ECI1 (Enoyl-CoA delta isomerase 1, mitochondrial) in Homo sapiens (entries 1 to 265 of 1062)

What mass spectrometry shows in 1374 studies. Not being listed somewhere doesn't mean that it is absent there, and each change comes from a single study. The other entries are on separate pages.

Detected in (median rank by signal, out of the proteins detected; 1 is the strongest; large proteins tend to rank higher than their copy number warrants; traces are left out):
• mammary xenograft tumor (Homo sapiens with Mus musculus)	#66 of 8100 (1 study)
• prostate tumor orthograft (Homo sapiens with Mus musculus)	#40 of 3000 (1 study)
• PEO1 cells	#210 of 6300 (1 study)
• jejunal enterocytes	#210 of 6200 (1 study)
• primary hepatocytes	#200 of 4900 (3 studies, 170 to 270)
• jejunal mucosa	#240 of 6400 (1 study)
• interventricular septum	#230 of 5400 (1 study)
• left ventricle myocardium	#170 of 2700 (3 studies, 86 to 180)
• right ventricle myocardium	#180 of 2600 (1 study)
• left ventricle	#250 of 5000 (5 studies, 170 to 330)
• skin tumor	#310 of 6500 (1 study)
• VL-17A cells	#320 of 6100 (1 study)
• type 1 skeletal muscle fibers	#180 of 1900 (1 study)
• LP-1 cells	#370 of 8100 (1 study)
• KM12C cells	#340 of 6800 (1 study)
• heart left ventricle	#230 of 3100 (5 studies, 170 to 340)
• right atrial appendage	#270 of 3900 (1 study)
• type 2 skeletal muscle fibers	#200 of 1900 (1 study)
• C3A cells	#260 of 3400 (1 study)
• myocardium	#240 of 2800 (1 study)
• hepatocyte spheroids	#260 of 3200 (3 studies, 240 to 520)
• liver	#320 of 4700 (21 studies, middle half 260 to 510)
• transplanted colon organoids	#320 of 4700 (1 study)
• occipital artery	#300 of 4200 (1 study)
• TT cells	#420 of 8100 (1 study)
• soleus muscle	#320 of 4700 (2 studies, 270 to 370)
• hepatocytes	#280 of 3500 (7 studies, 200 to 640)
• colon goblet cells	#390 of 6800 (1 study)
• OPM-2 cells	#430 of 8100 (1 study)
• HEK293 Flp-In cells	#450 of 8400 (1 study)
• rectal cancer	#310 of 4000 (1 study)
• OVCAR-3 cells	#430 of 7300 (3 studies, 150 to 570)
• prostate cancer cells	#420 of 7100 (3 studies, 390 to 670)
• NCI-H660 cells	#500 of 9500 (1 study)
• KM12SM cells	#430 of 6700 (1 study)
• skeletal muscle fibers	#250 of 2200 (7 studies, 190 to 880)
• LNCaP cells	#380 of 5000 (8 studies, middle half 340 to 430)
• iPSC-derived cardiac cells	#460 of 6800 (1 study)
• iPSC-derived cardiomyocytes	#390 of 4600 (8 studies, middle half 320 to 830)
• heart	#280 of 2400 (6 studies, 220 to 400)
• hepatocyte-like cells	#330 of 3300 (1 study)
• OV231 cells	#490 of 7200 (1 study)
• IMR-90 cells	#510 of 7500 (1 study)
• 2-cell embryo	#480 of 6100 (1 study)
• germinal vesicle oocytes	#480 of 6000 (1 study)
• kidney	#330 of 2700 (10 studies, middle half 250 to 520)
• kidney cortex	#430 of 4600 (2 studies, 230 to 630)
• 1411H cells	#290 of 2100 (1 study)
• HMy2.C1R cells	#550 of 7700 (1 study)
• kidney tubules	#450 of 5000 (1 study)
• thyroid gland	#410 of 4000 (3 studies, 92 to 460)
• HCC1937 cells	#420 of 4100 (1 study)
• AsPC-1 cells	#420 of 4000 (3 studies, 350 to 710)
• BE(2)-C cells	#570 of 7400 (1 study)
• esophageal epithelium	#340 of 2500 (1 study)
• HepAD38 cells	#450 of 4400 (1 study)
• brain organoids (Homo sapiens with Oropouche virus)	#490 of 5200 (1 study)
• blastocyst	#530 of 5800 (1 study)
• stem cell-derived cardiomyocyte aggregates	#440 of 4000 (1 study)
• NUGC-4 cells	#340 of 2300 (1 study)
• left atrium	#520 of 5300 (1 study)
• LS180 cells	#740 of 11000 (1 study)
• cultured adipocytes	#560 of 6000 (1 study)
• PNT1A cells	#520 of 5300 (1 study)
• NCI-H292 cells	#330 of 2000 (1 study)
• skeletal muscle	#340 of 2100 (17 studies, middle half 280 to 420)
• choroid plexus organoids	#590 of 6300 (1 study)
• QBI-293 cells	#620 of 7000 (1 study)
• chronic lymphocytic leukemia cells	#460 of 3800 (3 studies, 440 to 550)
• 22Rv1 cells	#530 of 5100 (9 studies, middle half 320 to 770)
• temporal artery	#490 of 4200 (1 study)
• Calu-3 cells	#650 of 7400 (2 studies, 500 to 800)
• pancreatic cancer cell lines	#450 of 3500 (1 study)
• liver spheroids	#460 of 3700 (2 studies, 450 to 480)
• H441 cells	#660 of 7600 (3 studies, 440 to 730)
• neural stem cells	#710 of 8400 (2 studies, 690 to 720)
• kidney tubulointerstitium	#640 of 6800 (1 study)
• tubulointerstitium	#280 of 1300 (1 study)
• sperm	#400 of 2600 (9 studies, middle half 310 to 1100)
• patient-derived tumoroids	#650 of 6600 (1 study)
• Merkel cell carcinoma xenograft tumor (Homo sapiens with Mus musculus)	#830 of 11000 (1 study)
• anterior lens capsule	#590 of 5500 (1 study)
• OVCAR-8 cells	#620 of 6000 (3 studies, 300 to 860)
• cardiac organoids	#580 of 5200 (2 studies, 480 to 680)
• nasal epithelium ALI culture (Homo sapiens with Severe acute respiratory syndrome coronavirus 2)	#530 of 4300 (1 study)
• thyroid	#360 of 1900 (3 studies, 310 to 570)
• lung adenocarcinoma cells	#610 of 5600 (3 studies, 300 to 760)
• MDA-MB-415 cells	#520 of 4000 (1 study)
• exocrine pancreas	#630 of 5800 (2 studies, 570 to 690)
• right atrium	#600 of 5200 (2 studies, 410 to 800)
• nasal epithelium ALI culture	#550 of 4300 (1 study)
• kidney organoids	#520 of 3800 (2 studies, 470 to 570)
• iPSC-derived dopaminergic neurons	#790 of 8800 (1 study)
• Flp-In 293 cells	#740 of 7700 (1 study)
• HepG2 cells	#650 of 5800 (21 studies, middle half 460 to 780)
• HepaRG cells	#400 of 2200 (3 studies, 280 to 670)
• RPMI-8226 cells	#600 of 4900 (3 studies, 460 to 1400)
• SiHa cells (Homo sapiens with Human papillomavirus type 16)	#540 of 3900 (1 study)
• UPMM2 cells	#470 of 3000 (1 study)
• terminal ileum	#340 of 1500 (1 study)
• differentiated neural progenitor cells	#670 of 5900 (1 study)
• hepatic progenitor cells	#510 of 3400 (1 study)
• iPSC-derived midbrain progenitor cells	#720 of 6700 (1 study)
• Huh7 cells (Homo sapiens with MERS coronavirus)	#730 of 6900 (1 study)
• proximal tubular epithelial cells	#710 of 6400 (1 study)
• cardiac microtissue	#510 of 3300 (1 study)
• UPMM3 cells	#500 of 3200 (1 study)
• liver metastasis	#750 of 7000 (1 study)
• jejunal enteroids	#730 of 6700 (1 study)
• pancreatic cancer cells	#710 of 6300 (3 studies, 660 to 2800)
• LS1034 cells	#810 of 7900 (1 study)
• Huh7 xenograft tumor (Homo sapiens with Mus musculus)	#610 of 4400 (1 study)
• CD4+ CAR-T cells	#670 of 5100 (1 study)
• Hep3B2.1-7 cells	#760 of 6600 (1 study)
• PSN1 cells	#890 of 8900 (1 study)
• H1299 cells	#810 of 7300 (3 studies, 210 to 1200)
• colon	#630 of 4400 (7 studies, 400 to 2000)
• AML cells	#740 of 6000 (3 studies, 670 to 1200)
• cervical squamous cell carcinoma cells	#760 of 6300 (1 study)
• meningioma	#440 of 2100 (1 study)
• ventricular zone	#490 of 2600 (1 study)
• HEK293A cells	#640 of 4400 (1 study)
• Huh7 cells	#820 of 7300 (10 studies, middle half 610 to 930)
• H460 cells	#670 of 4800 (2 studies, 480 to 870)
• MKL-1 cells (Homo sapiens with Merkel cell polyomavirus)	#620 of 3900 (1 study)
• peripheral blood AML blasts	#740 of 5500 (1 study)
• pancreatic islets	#680 of 4700 (3 studies, 670 to 940)
• gastric cancer cell lines	#870 of 7500 (1 study)
• UMRC-2 cells	#500 of 2400 (1 study)
• HAP1 cells	#860 of 7000 (12 studies, middle half 620 to 1500)
• medulloblastoma tumor	#930 of 8300 (1 study)
• A1847 cells	#690 of 4400 (1 study)
• frontal lobe	#570 of 3000 (1 study)
• medulloblastoma	#920 of 7700 (2 studies, 900 to 930)
• A431 cells	#820 of 6200 (4 studies, 330 to 1000)
• brainstem organoids	#570 of 3000 (1 study)
• adipocytes	#640 of 3700 (2 studies, 500 to 780)
• OE19 cells	#600 of 3200 (1 study)
• adipose tissue mast cells	#570 of 3000 (1 study)
• colon cancer cells	#820 of 6100 (1 study)
• BeWo b30 cells	#670 of 4000 (1 study)
• HCT-15 cells	#810 of 5900 (2 studies, 720 to 900)
• left atrial appendage	#490 of 2200 (1 study)
• small airway	#540 of 2600 (1 study)
• RERF-LC-KJ cells	#610 of 3300 (1 study)
• intestinal organoid monolayers (Homo sapiens with microbial community)	#850 of 6300 (1 study)
• bile duct	#720 of 4600 (1 study)
• LGG275 astrocytoma cells	#780 of 5300 (1 study)
• glioma stem cells	#900 of 7000 (3 studies, 590 to 1400)
• distal colon	#420 of 1600 (1 study)
• proximal colon	#420 of 1600 (1 study)
• SW1463 cells	#1000 of 8600 (1 study)
• colorectal cancer organoids	#860 of 6200 (3 studies, 480 to 2400)
• 92-1 cells	#590 of 2900 (1 study)
• H4 neuroglioma cells	#640 of 3500 (1 study)
• pancreatic ductal adenocarcinoma xenograft (Homo sapiens with Mus musculus)	#580 of 2800 (1 study)
• OV81.2 cells	#940 of 7200 (1 study)
• Flp-In T-REx 293 cells	#1000 of 8300 (1 study)
• placenta	#440 of 1600 (3 studies, 430 to 500)
• leukemic stem/progenitor cells	#990 of 7800 (1 study)
• acute myeloid leukemia cells	#730 of 4300 (1 study)
• iPSC-derived midbrain dopaminergic neurons	#930 of 6800 (2 studies, 800 to 1100)
• Caco-2 cells	#760 of 4500 (7 studies, 260 to 1100)
• KURAMOCHI cells	#810 of 5100 (1 study)
• prostate cancer organoids	#960 of 7100 (1 study)
• colon mucosa	#700 of 3700 (4 studies, 570 to 770)
• Huh7 cells (Homo sapiens with SARS coronavirus)	#920 of 6500 (1 study)
• pancreas	#680 of 3600 (6 studies, 540 to 1100)
• patient-derived glioblastoma cells	#730 of 4100 (1 study)
• SK-N-BE(2) cells	#930 of 6600 (2 studies, 530 to 1300)
• adrenal gland	#920 of 6300 (3 studies, 890 to 1300)
• ABC-1 cells	#670 of 3300 (1 study)
• ovarian tumor	#990 of 7300 (3 studies, 710 to 1200)
• NCI-H2030 cells	#870 of 5600 (2 studies, 520 to 1200)
• HEK293T cells (Homo sapiens with Severe acute respiratory syndrome coronavirus 2)	#840 of 5200 (1 study)
• breast tumor	#750 of 4100 (7 studies, 67 to 820)
• mobilized peripheral blood CD34+ cells	#1100 of 8300 (1 study)
• cultured cancer cells	#1100 of 8300 (1 study)
• muscle-tendon tissue	#640 of 3000 (1 study)
• SK-N-BE(2)-C cells	#810 of 4700 (1 study)
• placental villi (Homo sapiens with Zika virus)	#670 of 3200 (1 study)
• endometrium	#740 of 4000 (1 study)
• lung tumor	#820 of 4700 (5 studies, 660 to 1700)
• SW620 cells	#840 of 5000 (6 studies, 390 to 1100)
• trophectoderm-like cells	#1100 of 8600 (1 study)
• skin mast cells	#650 of 2900 (1 study)
• SW48 cells	#700 of 3400 (1 study)
• tumor	#960 of 6200 (1 study)
• peripheral blood leukemia cells	#920 of 5600 (3 studies, 840 to 1100)
• glomerulus	#660 of 2900 (2 studies, 650 to 670)
• pancreatic duct-like organoids	#880 of 5200 (2 studies, 810 to 950)
• pluripotent stem cells	#920 of 5600 (1 study)
• HT-29 cells	#1000 of 7100 (6 studies, 900 to 2000)
• NT2 cells	#980 of 6100 (2 studies, 580 to 1400)
• AGS cells	#910 of 5300 (3 studies, 750 to 1100)
• RCC4 cells	#1000 of 6300 (1 study)
• HEK293T cells	#910 of 5200 (47 studies, middle half 690 to 1200)
• 2102Ep cells	#710 of 3200 (1 study)
• BT12 cells	#610 of 2400 (1 study)
• H1944 cells	#650 of 2700 (1 study)
• A549 cells (Homo sapiens with Influenza B virus)	#930 of 5300 (1 study)
• urinary bladder	#860 of 4600 (1 study)
• duodenum	#470 of 1300 (2 studies, 440 to 500)
• honeycomb cyst airway	#760 of 3500 (1 study)
• retina	#820 of 4100 (2 studies, 500 to 1100)
• colorectal adenoma	#930 of 5200 (2 studies, 880 to 980)
• pancreatic stroma	#580 of 2000 (1 study)
• OE33 cells	#960 of 5500 (1 study)
• MCF7 cells	#850 of 4200 (36 studies, middle half 680 to 1100)
• A2780 cells	#1000 of 6100 (4 studies, 720 to 1800)
• craniopharyngioma	#790 of 3600 (1 study)
• SKOV3-IP1 cells	#1000 of 6300 (1 study)
• air-liquid interface bronchial epithelial cultures (Homo sapiens with Rhinovirus C)	#580 of 1900 (1 study)
• HGEK-16 gingival keratinocytes	#740 of 3100 (1 study)
• ovarian carcinoma	#880 of 4400 (1 study)
• SK-OV-3 cells	#830 of 3900 (5 studies, 480 to 1200)
• HL-60 cells	#900 of 4600 (6 studies, 720 to 2200)
• EGI-1 cells	#1000 of 5800 (1 study)
• lymph node	#600 of 2000 (1 study)
• placental villi	#760 of 3200 (1 study)
• HGEK-16 gingival keratinocytes (Homo sapiens with Aggregatibacter actinomycetemcomitans)	#770 of 3300 (1 study)
• colorectal tumor	#860 of 4000 (5 studies, 830 to 1100)
• 293T cells	#990 of 5400 (2 studies, 610 to 1400)
• SK-BR-3 cells	#1000 of 5600 (3 studies, 430 to 2600)
• intestine	#660 of 2400 (2 studies, 400 to 910)
• HEK293 cells	#1000 of 5500 (51 studies, middle half 790 to 1300)
• LS174T cells	#930 of 4700 (2 studies, 790 to 1100)
• pancreatic neuroendocrine neoplasm	#1100 of 7000 (1 study)
• brown adipocytes	#750 of 3100 (1 study)
• T47D cells	#890 of 4300 (8 studies, middle half 620 to 1500)
• exocrine pancreas parenchyma	#680 of 2500 (1 study)
• AMO-1 cells	#860 of 3900 (2 studies, 470 to 1200)
• pericytes	#1100 of 6500 (1 study)
• LUHMES cells	#940 of 4700 (2 studies, 620 to 1300)
• induced hepatocytes	#1100 of 5900 (1 study)
• THP-1 cells (Homo sapiens with Semliki Forest virus)	#970 of 4900 (1 study)
• BT-474 cells	#1100 of 5800 (4 studies, 820 to 1900)
• SW480 cells	#1100 of 6700 (8 studies, middle half 920 to 1700)
• OECM-1 cells	#1100 of 6700 (1 study)
• glomeruli	#880 of 4000 (2 studies, 710 to 1000)
• THP-1 macrophages	#980 of 4900 (7 studies, 680 to 3300)
• ascending colon	#670 of 2300 (1 study)
• Panc-1 cells	#1000 of 5300 (9 studies, middle half 710 to 1300)
• epithelial cells	#750 of 2900 (1 study)
• HGEK-16 gingival keratinocytes (Homo sapiens with Aggregatibacter aphrophilus with Aggregatibacter actinomycetemcomitans)	#810 of 3300 (1 study)
• embryonic stem cells	#1200 of 7100 (6 studies, 580 to 2600)
• RS4;11 cells	#1100 of 5800 (1 study)
• SiHa cells	#540 of 1400 (1 study)
• MCF10A cells	#950 of 4500 (10 studies, middle half 690 to 1600)
• HEK293T cells (Homo sapiens with Human immunodeficiency virus 2)	#400 of 810 (1 study)
• K562 cells	#1100 of 5900 (23 studies, middle half 740 to 1500)
• Calu-3 cells (Homo sapiens with Severe acute respiratory syndrome coronavirus 2)	#1200 of 7400 (4 studies, 520 to 2900)
• CD4+ T cells	#1300 of 7700 (3 studies, 1100 to 1400)
• ileal surface epithelium	#460 of 1100 (1 study)
• induced neurons	#1100 of 5900 (5 studies, 1000 to 1500)
• prostate	#720 of 2500 (3 studies, 720 to 1600)
• bone marrow	#900 of 3800 (2 studies, 730 to 1100)
• NIH:OVCAR-3 cells	#1000 of 4900 (1 study)
• chorionic villi	#400 of 770 (1 study)
• iPSC-derived astrocytes	#1200 of 6800 (4 studies, 590 to 2100)
• A549 cells (Homo sapiens with Influenza A virus)	#1200 of 7100 (4 studies, 720 to 2900)
• AML blasts	#1100 of 5800 (2 studies, 980 to 1200)
• Huh-7 Lunet cells	#760 of 2700 (1 study)
• lymphoma cell lines	#1400 of 9100 (1 study)
• JHOC-5 cells	#1200 of 6900 (2 studies, 270 to 2100)